## MOB1B (MOB kinase activator 1B) in Equus caballus [A0A5F5PQK1]

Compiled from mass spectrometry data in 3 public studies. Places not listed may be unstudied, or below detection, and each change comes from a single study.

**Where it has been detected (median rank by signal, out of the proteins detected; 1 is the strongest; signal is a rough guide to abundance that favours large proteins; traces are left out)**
- superficial digital flexor tendon — no. 1500 of 4600 (1 study)
- deep digital flexor tendon — no. 1500 of 3900 (1 study)
- common digital extensor tendon — no. 1400 of 3800 (1 study)
- articular cartilage — no. 1500 of 3000 (1 study)
- myofibroblasts — no. 1700 of 3200 (1 study)